**Oryza sativa CLP (Chitinase CLP)**

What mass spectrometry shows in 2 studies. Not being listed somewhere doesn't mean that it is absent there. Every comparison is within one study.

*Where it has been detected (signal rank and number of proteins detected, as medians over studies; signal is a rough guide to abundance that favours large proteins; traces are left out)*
* cultured cells	no. 510 of 1900 (1 study)
* seed	no. 4100 of 6000 (1 study)

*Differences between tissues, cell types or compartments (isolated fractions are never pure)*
* seed vs leaf — Oryza sativa — 2.8-fold lower (n=3)